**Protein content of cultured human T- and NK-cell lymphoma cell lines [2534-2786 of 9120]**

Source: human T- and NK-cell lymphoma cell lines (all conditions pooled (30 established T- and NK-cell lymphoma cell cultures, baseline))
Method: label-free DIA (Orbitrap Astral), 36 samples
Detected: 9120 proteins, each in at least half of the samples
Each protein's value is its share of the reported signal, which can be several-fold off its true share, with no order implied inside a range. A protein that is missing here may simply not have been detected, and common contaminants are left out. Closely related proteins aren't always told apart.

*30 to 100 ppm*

AAK1
AATF
ABCF3
ACAP2
ACSL5
ACSS1
ADD2
ADO
AGL
AGO2
AHCYL1
AKAP8
ANKRD44
ANLN
APOBEC3C
ASCC1
ASCC3
ASDURF
ATG7
ATP5F1D
ATP5MG
ATXN3
AVEN
BACC1
BAG1
BAZ1B
BLOC1S2
BLVRA
BRAT1
CACHD1
CASP7
CCDC134
CD151
CD81
CDK12
CDK5RAP3
CEP350
CHCHD1
CHEK1
CHUK
CMAS
CNOT11
CNOT2
COPS7B
CRTAP
CRYZL1
CSNK1A1
CTPS2
CTSA
CTSS
DCAF7
DCUN1D5
DMXL2
DNAAF10
DUS1L
EIF1AY
ELP4
EMC1
EML3
ERAP2
ERGIC3
ERI3
ESRP2
EXOC1
EXOC3
EXOC7
EXOSC2
FAF2
FASTKD5
FBXO7
FHIP2A
FIBP
FTSJ1
FTSJ3
GATD1
GEMIN8
GIT2
GNA13
GNAS
GNG5
GPX4
GSDMA
GTF2H2
GTF3C3
HECTD1
HECW2
HERC4
HIKESHI
IGF2BP1
IL2RA
INTS4
INTS9
IPO8
ITSN2
KDM3A
KDM3B
KIAA1143
LAGE3
LBR
LDAH
LLPH
LSM14A
LSM14B
MAEA
MAP2K3
MEAF6
MECR
MED15
MED23
MGME1
MINDY3
MOGS
MON2
MORF4L2
MPDU1
MPHOSPH6
MRFAP1
MRPL2
MRPL24
MRPL41
MRPL43
MRPL44
MRPL54
MRPS15
MTHFS
MTMR6
NAA35
NCAPD3
NDC80
NDUFAF7
NDUFS1
NDUFS3
NELFCD
NEU1
NIF3L1
NKRF
NOC3L
NOPCHAP1
NOSIP
NRBP1
NUSAP1
NXT2
ORC2
PARD3
PCYT2
PDCD11
PDLIM5
PEPD
PGGHG
PGM3
PIK3C3
PIK3R1
PIP4K2C
PITPNA
POLR2K
POR
POTEI
PPCS
PPM1F
PRF1
PRKAG2
PRPF38A
PSME4
PTGR3
PTPN6
PURB
Q6ZSR9, Uncharacterized protein FLJ45252
QKI
RALB
RANGRF
RBBP6
RBBP9
RBIS
RBM22
RCC1L
REPS1
RGS10
RGS14
RIDA
RIF1
RIPK1
RMC1
RNGTT
ROCK1
RPP38
RSRC2
SAMD9
SARS2
SCAF4
SCAF8
SCAMP2
SEPTIN1
SH3KBP1
SHPK
SKIC2
SKIC3
SLC27A2
SLC2A1
SLC7A1
SLK
SMAP1
SMARCAD1
SNAP23
SNX17
SPAG7
SPTBN1
STAT6
STRN
SUPT4H1
SYPL1
TACC3
TANK
TBC1D13
TBCE
TDP2
TECR
TEX10
THEMIS
TMEM123
TMEM214
TPP1
TPRKB
TRIAP1
TRMT1L
TSTD1
TTI2
TTN
TUBGCP4
UBAP2
UBE2Q1
UBR1
UBXN4
UCKL1
UHRF1
USP47
UTP3
UTP4
VAC14
VARS2
VAT1
VPS33A
VPS36
VPS37A
WAC
WDR48
WDR70
WDR76
WTAP
XPNPEP3
XRN1
YTHDC1
ZC3H8
ZMIZ1